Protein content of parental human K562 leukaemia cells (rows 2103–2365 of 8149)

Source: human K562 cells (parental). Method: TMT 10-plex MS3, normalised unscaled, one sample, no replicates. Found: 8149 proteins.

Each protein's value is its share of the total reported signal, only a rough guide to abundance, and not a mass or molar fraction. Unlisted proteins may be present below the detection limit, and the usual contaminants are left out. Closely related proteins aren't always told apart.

| Rank | Gene | Protein | Share (%) |
| --- | --- | --- | --- |
| 2103 | NMI | N-myc-interactor | 0.013 |
| 2104 | EHBP1 | EH domain-binding protein 1 | 0.013 |
| 2105 | SCARB1 | Scavenger receptor class B member 1 | 0.013 |
| 2106 | EEF2K | Eukaryotic elongation factor 2 kinase | 0.013 |
| 2107 | MFAP1 | Microfibrillar-associated protein 1 | 0.013 |
| 2108 | MRPL44 | Large ribosomal subunit protein mL44 | 0.013 |
| 2109 | GID8 | Glucose-induced degradation protein 8 homolog | 0.013 |
| 2110 | FN3K | Fructosamine-3-kinase | 0.013 |
| 2111 | ERC1 | ELKS/Rab6-interacting/CAST family member 1 | 0.013 |
| 2112 | CDK6 | Cyclin-dependent kinase 6 | 0.013 |
| 2113 | SPATA5L1 | spermatogenesis associated 5 like 1 | 0.013 |
| 2114 | HACD3 | Very-long-chain (3R)-3-hydroxyacyl-CoA dehydratase 3 | 0.013 |
| 2115 | CWF19L1 | CWF19-like protein 1 | 0.013 |
| 2116 | RPS27 | Small ribosomal subunit protein eS27 | 0.013 |
| 2117 | CYC1 | Cytochrome c1, heme protein, mitochondrial | 0.013 |
| 2118 | MAT2B | Methionine adenosyltransferase 2 subunit beta | 0.013 |
| 2119 | TRAPPC11 | Trafficking protein particle complex subunit 11 | 0.013 |
| 2120 | CNTRL | Centriolin | 0.013 |
| 2121 | TOE1 | Target of EGR1 protein 1 | 0.013 |
| 2122 | TIMELESS | Protein timeless homolog | 0.013 |
| 2123 | CTAGE5 | CTAGE family member 5, ER export factor | 0.013 |
| 2124 | MYDGF | Myeloid-derived growth factor | 0.013 |
| 2125 | USP16 | Ubiquitin carboxyl-terminal hydrolase 16 | 0.013 |
| 2126 | LSS | Lanosterol synthase | 0.013 |
| 2127 | SPG11 | Spatacsin | 0.013 |
| 2128 | SCAF8 | SR-related and CTD-associated factor 8 | 0.013 |
| 2129 | CDC23 | Cell division cycle protein 23 homolog | 0.013 |
| 2130 | ARF5 | ADP-ribosylation factor 5 | 0.013 |
| 2131 | IMPA1 | Inositol monophosphatase 1 | 0.013 |
| 2132 | CHD2 | Chromodomain-helicase-DNA-binding protein 2 | 0.013 |
| 2133 | UHRF1 | E3 ubiquitin-protein ligase UHRF1 | 0.013 |
| 2134 | STOM | Stomatin | 0.013 |
| 2135 | EHMT1 | Histone-lysine N-methyltransferase EHMT1 | 0.013 |
| 2136 | KPNA4 | Importin subunit alpha-3 | 0.013 |
| 2137 | NDUFB10 | NADH dehydrogenase [ubiquinone] 1 beta subcomplex subunit 10 | 0.013 |
| 2138 | WDR4 | tRNA (guanine-N(7)-)-methyltransferase non-catalytic subunit WDR4 | 0.013 |
| 2139 | REPS1 | RalBP1-associated Eps domain-containing protein 1 | 0.013 |
| 2140 | SLU7 | Pre-mRNA-splicing factor SLU7 | 0.013 |
| 2141 | TBC1D23 | TBC1 domain family member 23 | 0.013 |
| 2142 | PIN4 | Peptidyl-prolyl cis-trans isomerase NIMA-interacting 4 | 0.013 |
| 2143 | SPTBN2 | Spectrin beta chain, non-erythrocytic 2 | 0.013 |
| 2144 | GSE1 | Genetic suppressor element 1 | 0.013 |
| 2145 | ERI1 | 3'-5' exoribonuclease 1 | 0.013 |
| 2146 | NF1 | Neurofibromin | 0.013 |
| 2147 | AKAP8 | A-kinase anchor protein 8 | 0.013 |
| 2148 | ICAM1 | Intercellular adhesion molecule 1 | 0.013 |
| 2149 | ORC2 | Origin recognition complex subunit 2 | 0.013 |
| 2150 | FABP5 | Fatty acid-binding protein 5 | 0.012 |
| 2151 | PCCB | Propionyl-CoA carboxylase beta chain, mitochondrial | 0.012 |
| 2152 | TRMT1 | tRNA (guanine(26)-N(2))-dimethyltransferase | 0.012 |
| 2153 | DOCK7 | Dedicator of cytokinesis protein 7 | 0.012 |
| 2154 | EMG1 | Ribosomal RNA small subunit methyltransferase NEP1 | 0.012 |
| 2155 | FNBP4 | Formin-binding protein 4 | 0.012 |
| 2156 | PPP3R1 | Calcineurin subunit B type 1 | 0.012 |
| 2157 | ARMT1 | Damage-control phosphatase ARMT1 | 0.012 |
| 2158 | GCSH | Glycine cleavage system H protein, mitochondrial | 0.012 |
| 2159 | ARHGAP1 | Rho GTPase-activating protein 1 | 0.012 |
| 2160 | PTK2 | Focal adhesion kinase 1 | 0.012 |
| 2161 | DIMT1 | Dimethyladenosine transferase | 0.012 |
| 2162 | SSX1 | Protein SSX1 | 0.012 |
| 2163 | HEATR3 | HEAT repeat-containing protein 3 | 0.012 |
| 2164 | DDX20 | Probable ATP-dependent RNA helicase DDX20 | 0.012 |
| 2165 | EFHD2 | EF-hand domain-containing protein D2 | 0.012 |
| 2166 | KDM2A | Lysine-specific demethylase 2A | 0.012 |
| 2167 | VPS35L | VPS35 endosomal protein-sorting factor-like | 0.012 |
| 2168 | SCML2 | Sex comb on midleg-like protein 2 | 0.012 |
| 2169 | DHX37 | Probable ATP-dependent RNA helicase DHX37 | 0.012 |
| 2170 | CENPH | Centromere protein H | 0.012 |
| 2171 | STAM2 | Signal transducing adapter molecule 2 | 0.012 |
| 2172 | LZTFL1 | Leucine zipper transcription factor-like protein 1 | 0.012 |
| 2173 | ACOT7 | Cytosolic acyl coenzyme A thioester hydrolase | 0.012 |
| 2174 | GNL1 | Guanine nucleotide-binding protein-like 1 | 0.012 |
| 2175 | FXR2 | RNA-binding protein FXR2 | 0.012 |
| 2176 | INPP5B | Type II inositol 1,4,5-trisphosphate 5-phosphatase | 0.012 |
| 2177 | ATP11B | Phospholipid-transporting ATPase IF | 0.012 |
| 2178 | SNRPD3 | Small nuclear ribonucleoprotein Sm D3 | 0.012 |
| 2179 | PRKCA | Protein kinase C alpha type | 0.012 |
| 2180 | SIRT1 | NAD-dependent protein deacetylase sirtuin-1 | 0.012 |
| 2181 | PARP14 | Protein mono-ADP-ribosyltransferase PARP14 | 0.012 |
| 2182 | MAPK14 | Mitogen-activated protein kinase 14 | 0.012 |
| 2183 | DCUN1D5 | DCN1-like protein 5 | 0.012 |
| 2184 | CCDC22 | Coiled-coil domain-containing protein 22 | 0.012 |
| 2185 | ABI1 | Abl interactor 1 | 0.012 |
| 2186 | FOXK1 | Forkhead box protein K1 | 0.012 |
| 2187 | RPIA | Ribose-5-phosphate isomerase | 0.012 |
| 2188 | PIK3C3 | Phosphatidylinositol 3-kinase catalytic subunit type 3 | 0.012 |
| 2189 | PSMD9 | 26S proteasome non-ATPase regulatory subunit 9 | 0.012 |
| 2190 | POLR1B | DNA-directed RNA polymerase I subunit RPA2 | 0.012 |
| 2191 | NCLN | BOS complex subunit NCLN | 0.012 |
| 2192 | RALB | Ras-related protein Ral-B | 0.012 |
| 2193 | STXBP5 | Syntaxin-binding protein 5 | 0.012 |
| 2194 | HERC4 | Probable E3 ubiquitin-protein ligase HERC4 | 0.012 |
| 2195 | EXOC3 | Exocyst complex component 3 | 0.012 |
| 2196 | HOOK3 | Protein Hook homolog 3 | 0.012 |
| 2197 | ATP5PF | ATP synthase peripheral stalk subunit F6, mitochondrial | 0.012 |
| 2198 | METAP1 | Methionine aminopeptidase 1 | 0.012 |
| 2199 | ELP3 | Elongator complex protein 3 | 0.012 |
| 2200 | CHD1L | Chromodomain-helicase-DNA-binding protein 1-like | 0.012 |
| 2201 | RSU1 | Ras suppressor protein 1 | 0.012 |
| 2202 | RFC3 | Replication factor C subunit 3 | 0.012 |
| 2203 | CHP1 | Calcineurin B homologous protein 1 | 0.012 |
| 2204 | ATP1B3 | Sodium/potassium-transporting ATPase subunit beta-3 | 0.012 |
| 2205 | ETFDH | Electron transfer flavoprotein-ubiquinone oxidoreductase, mitochondrial | 0.012 |
| 2206 | BRCA1 | Breast cancer type 1 susceptibility protein | 0.012 |
| 2207 | FAHD2A | Oxaloacetate tautomerase FAHD2A, mitochondrial | 0.012 |
| 2208 | AL139260.3 |  | 0.012 |
| 2209 | CENPC | Centromere protein C | 0.012 |
| 2210 | ORC4 | Origin recognition complex subunit 4 | 0.012 |
| 2211 | DCUN1D1 | DCN1-like protein 1 | 0.012 |
| 2212 | RABGGTA | Geranylgeranyl transferase type-2 subunit alpha | 0.012 |
| 2213 | PPP6R1 | Serine/threonine-protein phosphatase 6 regulatory subunit 1 | 0.012 |
| 2214 | ERMP1 | Endoplasmic reticulum metallopeptidase 1 | 0.012 |
| 2215 | KRI1 | Protein KRI1 homolog | 0.012 |
| 2216 | TUBGCP2 | Gamma-tubulin complex component 2 | 0.012 |
| 2217 | C11orf58 | chromosome 11 open reading frame 58 | 0.012 |
| 2218 | RIPK1 | Receptor-interacting serine/threonine-protein kinase 1 | 0.012 |
| 2219 | ABCB10 | ATP-binding cassette sub-family B member 10, mitochondrial | 0.012 |
| 2220 | GOLIM4 | Golgi integral membrane protein 4 | 0.012 |
| 2221 | ATAD2B | ATPase family AAA domain-containing protein 2B | 0.012 |
| 2222 | SH3BGRL | Adapter SH3BGRL | 0.012 |
| 2223 | SCD | Stearoyl-CoA desaturase | 0.012 |
| 2224 | VPS13A | Intermembrane lipid transfer protein VPS13A | 0.012 |
| 2225 | EXOC6 | Exocyst complex component 6 | 0.012 |
| 2226 | GEMIN4 | Gem-associated protein 4 | 0.012 |
| 2227 | MAP3K20 | Mitogen-activated protein kinase kinase kinase 20 | 0.012 |
| 2228 | ABHD16A | Phosphatidylserine lipase ABHD16A | 0.012 |
| 2229 | ITGA5 | Integrin alpha-5 | 0.012 |
| 2230 | GTF2E2 | Transcription initiation factor IIE subunit beta | 0.012 |
| 2231 | UBFD1 | Ubiquitin domain-containing protein UBFD1 | 0.012 |
| 2232 | CNOT3 | CCR4-NOT transcription complex subunit 3 | 0.012 |
| 2233 | STX5 | Syntaxin-5 | 0.012 |
| 2234 | SCAF1 | Splicing factor, arginine/serine-rich 19 | 0.012 |
| 2235 | FAM120B | Constitutive coactivator of peroxisome proliferator-activated receptor gamma | 0.012 |
| 2236 | ATP5ME | ATP synthase F(0) complex subunit e, mitochondrial | 0.012 |
| 2237 | DIABLO | Diablo IAP-binding mitochondrial protein | 0.012 |
| 2238 | S100A13 | Protein S100-A13 | 0.012 |
| 2239 | WDR48 | WD repeat-containing protein 48 | 0.012 |
| 2240 | GPD1L | Glycerol-3-phosphate dehydrogenase 1-like protein | 0.012 |
| 2241 | RARS2 | Probable arginine--tRNA ligase, mitochondrial | 0.012 |
| 2242 | VPS45 | Vacuolar protein sorting-associated protein 45 | 0.012 |
| 2243 | TARS2 | Threonine--tRNA ligase, mitochondrial | 0.012 |
| 2244 | RPL37 | Large ribosomal subunit protein eL37 | 0.012 |
| 2245 | GPS1 | COP9 signalosome complex subunit 1 | 0.012 |
| 2246 | PPP4R2 | Serine/threonine-protein phosphatase 4 regulatory subunit 2 | 0.012 |
| 2247 | GYS1 | Glycogen [starch] synthase, muscle | 0.012 |
| 2248 | ILKAP | Integrin-linked kinase-associated serine/threonine phosphatase 2C | 0.012 |
| 2249 | TXLNG | Gamma-taxilin | 0.012 |
| 2250 | THOC7 | THO complex subunit 7 | 0.012 |
| 2251 | CISD2 | CDGSH iron-sulfur domain-containing protein 2 | 0.012 |
| 2252 | ARRB1 | Beta-arrestin-1 | 0.012 |
| 2253 | PLIN2 | Perilipin-2 | 0.012 |
| 2254 | CTSZ | Cathepsin Z | 0.012 |
| 2255 | SF3B4 | Splicing factor 3B subunit 4 | 0.012 |
| 2256 | DENND4C | DENN domain-containing protein 4C | 0.012 |
| 2257 | LSG1 | Large subunit GTPase 1 homolog | 0.012 |
| 2258 | BRAT1 | Integrator complex assembly factor BRAT1 | 0.012 |
| 2259 | SUZ12 | Polycomb protein SUZ12 | 0.012 |
| 2260 | PIK3R1 | Phosphatidylinositol 3-kinase regulatory subunit alpha | 0.012 |
| 2261 | NDUFA9 | NADH dehydrogenase [ubiquinone] 1 alpha subcomplex subunit 9, mitochondrial | 0.012 |
| 2262 | MRPL19 | Large ribosomal subunit protein bL19m | 0.012 |
| 2263 | TAX1BP1 | Tax1-binding protein 1 | 0.012 |
| 2264 | MT-CO2 | Cytochrome c oxidase subunit 2 | 0.012 |
| 2265 | LCP2 | Lymphocyte cytosolic protein 2 | 0.012 |
| 2266 | PHPT1 | 14 kDa phosphohistidine phosphatase | 0.012 |
| 2267 | SLC27A4 | Long-chain fatty acid transport protein 4 | 0.012 |
| 2268 | MGME1 | Mitochondrial genome maintenance exonuclease 1 | 0.012 |
| 2269 | NDUFAF4 | NADH dehydrogenase [ubiquinone] 1 alpha subcomplex assembly factor 4 | 0.012 |
| 2270 | RBBP4 | Histone-binding protein RBBP4 | 0.012 |
| 2271 | IWS1 | Protein IWS1 homolog | 0.012 |
| 2272 | NDUFA4 | Cytochrome c oxidase subunit NDUFA4 | 0.012 |
| 2273 | CNOT2 | CCR4-NOT transcription complex subunit 2 | 0.012 |
| 2274 | STAT2 | Signal transducer and activator of transcription 2 | 0.012 |
| 2275 | RPUSD2 | Pseudouridylate synthase RPUSD2 | 0.012 |
| 2276 | PQBP1 | Polyglutamine-binding protein 1 | 0.012 |
| 2277 | TRMT5 | tRNA (guanine(37)-N(1))-methyltransferase | 0.012 |
| 2278 | PRDX4 | Peroxiredoxin-4 | 0.012 |
| 2279 | UCHL3 | Ubiquitin carboxyl-terminal hydrolase isozyme L3 | 0.012 |
| 2280 | DDI2 | Protein DDI1 homolog 2 | 0.012 |
| 2281 | HECTD1 | E3 ubiquitin-protein ligase HECTD1 | 0.012 |
| 2282 | RHEB | GTP-binding protein Rheb | 0.012 |
| 2283 | UBXN4 | UBX domain-containing protein 4 | 0.012 |
| 2284 | CDC45 | Cell division control protein 45 homolog | 0.012 |
| 2285 | EIF2B5 | Translation initiation factor eIF2B subunit epsilon | 0.012 |
| 2286 | GTF2F2 | General transcription factor IIF subunit 2 | 0.012 |
| 2287 | CASP8 | Caspase-8 | 0.012 |
| 2288 | DMD | Dystrophin | 0.012 |
| 2289 | PMM2 | Phosphomannomutase 2 | 0.012 |
| 2290 | BTF3L4 | Transcription factor BTF3 homolog 4 | 0.012 |
| 2291 | CDK2 | Cyclin-dependent kinase 2 | 0.012 |
| 2292 | NTMT1 | N-terminal Xaa-Pro-Lys N-methyltransferase 1 | 0.012 |
| 2293 | ARPC5 | Actin-related protein 2/3 complex subunit 5 | 0.012 |
| 2294 | CBR1 | Carbonyl reductase [NADPH] 1 | 0.012 |
| 2295 | TLK2 | Serine/threonine-protein kinase tousled-like 2 | 0.012 |
| 2296 | BTAF1 | TATA-binding protein-associated factor 172 | 0.012 |
| 2297 | GSK3B | Glycogen synthase kinase-3 beta | 0.012 |
| 2298 | JMJD6 | Bifunctional arginine demethylase and lysyl-hydroxylase JMJD6 | 0.012 |
| 2299 | MTHFD2 | Bifunctional methylenetetrahydrofolate dehydrogenase/cyclohydrolase, mitochondrial | 0.012 |
| 2300 | GALK2 | N-acetylgalactosamine kinase | 0.012 |
| 2301 | PRPF39 | Pre-mRNA-processing factor 39 | 0.012 |
| 2302 | WDR26 | WD repeat-containing protein 26 | 0.012 |
| 2303 | ARIH1 | E3 ubiquitin-protein ligase ARIH1 | 0.012 |
| 2304 | KIF5A | Kinesin heavy chain isoform 5A | 0.012 |
| 2305 | HEATR5B | HEAT repeat-containing protein 5B | 0.012 |
| 2306 | UBQLN1 | Ubiquilin-1 | 0.012 |
| 2307 | RPRD1B | Regulation of nuclear pre-mRNA domain-containing protein 1B | 0.012 |
| 2308 | SHC1 | SHC-transforming protein 1 | 0.012 |
| 2309 | GLYR1 | Cytokine-like nuclear factor N-PAC | 0.012 |
| 2310 | SRSF11 | Serine/arginine-rich splicing factor 11 | 0.012 |
| 2311 | RINT1 | RAD50-interacting protein 1 | 0.011 |
| 2312 | ARHGEF6 | Rho guanine nucleotide exchange factor 6 | 0.011 |
| 2313 | RIOK1 | Serine/threonine-protein kinase RIO1 | 0.011 |
| 2314 | STK38 | Serine/threonine-protein kinase 38 | 0.011 |
| 2315 | TRIP4 | Activating signal cointegrator 1 | 0.011 |
| 2316 | PPP2R5C | Serine/threonine-protein phosphatase 2A 56 kDa regulatory subunit gamma isoform | 0.011 |
| 2317 | CBX1 | Chromobox protein homolog 1 | 0.011 |
| 2318 | DDAH2 | Putative hydrolase DDAH2 | 0.011 |
| 2319 | PDCD6 | Programmed cell death protein 6 | 0.011 |
| 2320 | INTS3 | Integrator complex subunit 3 | 0.011 |
| 2321 | MED14 | Mediator of RNA polymerase II transcription subunit 14 | 0.011 |
| 2322 | MAPKAPK2 | MAP kinase-activated protein kinase 2 | 0.011 |
| 2323 | NDUFS8 | NADH dehydrogenase [ubiquinone] iron-sulfur protein 8, mitochondrial | 0.011 |
| 2324 | C5orf51 | chromosome 5 open reading frame 51 | 0.011 |
| 2325 | GK | Glycerol kinase | 0.011 |
| 2326 | CENPV | Centromere protein V | 0.011 |
| 2327 | WDR5 | WD repeat-containing protein 5 | 0.011 |
| 2328 | NSD2 | Histone-lysine N-methyltransferase NSD2 | 0.011 |
| 2329 | MCAM | Cell surface glycoprotein MUC18 | 0.011 |
| 2330 | SEC24D | Protein transport protein Sec24D | 0.011 |
| 2331 | LEO1 | RNA polymerase-associated protein LEO1 | 0.011 |
| 2332 | GTF2E1 | General transcription factor IIE subunit 1 | 0.011 |
| 2333 | COLGALT2 | Procollagen galactosyltransferase 2 | 0.011 |
| 2334 | SESN2 | Sestrin-2 | 0.011 |
| 2335 | IBTK | Inhibitor of Bruton tyrosine kinase | 0.011 |
| 2336 | HIRA | Protein HIRA | 0.011 |
| 2337 | MADD | MAP kinase-activating death domain protein | 0.011 |
| 2338 | JMJD1C | Probable JmjC domain-containing histone demethylation protein 2C | 0.011 |
| 2339 | FCGR2A | Low affinity immunoglobulin gamma Fc region receptor II-a | 0.011 |
| 2340 | HSD17B11 | Estradiol 17-beta-dehydrogenase 11 | 0.011 |
| 2341 | GPATCH4 | G patch domain-containing protein 4 | 0.011 |
| 2342 | NUSAP1 | Nucleolar and spindle-associated protein 1 | 0.011 |
| 2343 | VPS50 | Syndetin | 0.011 |
| 2344 | NIPSNAP3A | Protein NipSnap homolog 3A | 0.011 |
| 2345 | DDX47 | Probable ATP-dependent RNA helicase DDX47 | 0.011 |
| 2346 | SUCLG1 | Succinate--CoA ligase [ADP/GDP-forming] subunit alpha, mitochondrial | 0.011 |
| 2347 | VAV1 | Proto-oncogene vav | 0.011 |
| 2348 | PPAN-P2RY11 | PPAN-P2RY11 readthrough | 0.011 |
| 2349 | YKT6 | Synaptobrevin homolog YKT6 | 0.011 |
| 2350 | ATP6V1D | V-type proton ATPase subunit D | 0.011 |
| 2351 | GTPBP2 | GTP-binding protein 2 | 0.011 |
| 2352 | ARID1B | AT-rich interactive domain-containing protein 1B | 0.011 |
| 2353 | RRP15 | RRP15-like protein | 0.011 |
| 2354 | VPS29 | Vacuolar protein sorting-associated protein 29 | 0.011 |
| 2355 | SNRNP40 | U5 small nuclear ribonucleoprotein 40 kDa protein | 0.011 |
| 2356 | MRPS15 | Small ribosomal subunit protein uS15m | 0.011 |
| 2357 | MICAL3 | [F-actin]-monooxygenase MICAL3 | 0.011 |
| 2358 | MED17 | Mediator of RNA polymerase II transcription subunit 17 | 0.011 |
| 2359 | MINPP1 | Multiple inositol polyphosphate phosphatase 1 | 0.011 |
| 2360 | LAMTOR2 | Ragulator complex protein LAMTOR2 | 0.011 |
| 2361 | ARPC4-TTLL3 | ARPC4-TTLL3 readthrough | 0.011 |
| 2362 | FLAD1 | FAD synthase | 0.011 |
| 2363 | FIS1 | Mitochondrial fission 1 protein | 0.011 |
| 2364 | MRPL45 | Large ribosomal subunit protein mL45 | 0.011 |
| 2365 | DEF6 | Differentially expressed in FDCP 6 homolog | 0.011 |